# TCA cycle organic acids in 24-hour urine of salt-insensitive adults on a low-sodium Western-style diet

These are 24-hour urine collections from normotensive adults in the DASH-Sodium trial who ate a prepared Western-style control diet. The samples come from the fourth week of the low-sodium period. The subjects were classed as salt-insensitive because their blood pressure changed by no more than about 5 mmHg between the low- and high-sodium periods. A targeted GC-MS panel measured tricarboxylic acid (TCA) cycle intermediates and related organic acids, and the urine was acidified with hydrochloric acid at collection.

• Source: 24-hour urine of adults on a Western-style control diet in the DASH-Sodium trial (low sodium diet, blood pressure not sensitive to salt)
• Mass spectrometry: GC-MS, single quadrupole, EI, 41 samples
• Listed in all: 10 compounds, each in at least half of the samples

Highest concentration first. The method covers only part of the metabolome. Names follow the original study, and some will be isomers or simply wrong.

Citric acid; Isocitric acid; Lactic acid; cis-Aconitic acid; 2-Oxoglutaric acid; Succinic acid; 2-Hydroxyglutaric acid; Fumaric acid; Malic acid; Oxaloacetic acid.

Citric acid far exceeds every other acid on the panel, which fits its role as a major urinary organic anion that the kidney handles closely with acid–base balance. Oxaloacetic acid is the lowest, as expected for an unstable keto acid that breaks down readily. Lactic acid ranks among the more abundant acids, alongside isocitric and cis-aconitic acid. The 41 replicates outnumber the 29 salt-insensitive subjects described in the study, so some are likely repeat measurements from the same individuals.